Plasma membrane ATPase (VIT_09s0002g00130), Vitis vinifera

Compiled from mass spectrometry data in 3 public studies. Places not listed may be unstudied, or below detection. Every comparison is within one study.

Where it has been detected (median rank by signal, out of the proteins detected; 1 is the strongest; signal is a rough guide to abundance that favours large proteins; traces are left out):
leaf (Vitis vinifera with Grapevine red blotch virus): rank 120 of 3000 (1 study)
young leaf: rank 110 of 2400 (1 study)
young leaf (Vitis vinifera with Grapevine red blotch virus): rank 120 of 2400 (1 study)
berry mesocarp: rank 98 of 1400 (1 study)
leaf: rank 160 of 2900 (1 study)
leaf petiole (Vitis vinifera with Grapevine red blotch virus): rank 370 of 4000 (1 study)
leaf petiole: rank 510 of 3900 (1 study)
berry skin (Vitis vinifera with Vitis labrusca): rank 530 of 820 (1 study)
berry skin: rank 650 of 1000 (1 study)